Title: PP_2337 Aconitate isomerase in Pseudomonas putida

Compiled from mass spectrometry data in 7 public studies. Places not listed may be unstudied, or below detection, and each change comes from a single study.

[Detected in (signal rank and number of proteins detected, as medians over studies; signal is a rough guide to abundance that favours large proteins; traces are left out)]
  cultured cells	rank 870 of 1800 (7 studies, 550 to 950)

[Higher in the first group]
  24 h vs 8 h in tubes — Pseudomonas putida KT2440 engineered strain 2595 — 1.8× (n=3)
  48 h vs 8 h in tubes — Pseudomonas putida KT2440 engineered strain 2595 — 1.6× (n=3)

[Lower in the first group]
  CRISPRi of PP_0812, PP_0815 vs control strain — Pseudomonas putida KT2440 isoprenol-producing CRISPRi strains — 1.9× (n=3)
  acetate-evolved clone vs parental strain, both grown in 100 mM acetate — genome-reduced Pseudomonas putida KT2440 SEM1.4 cells grown on acetate minimal medium — 1.6× (n=4)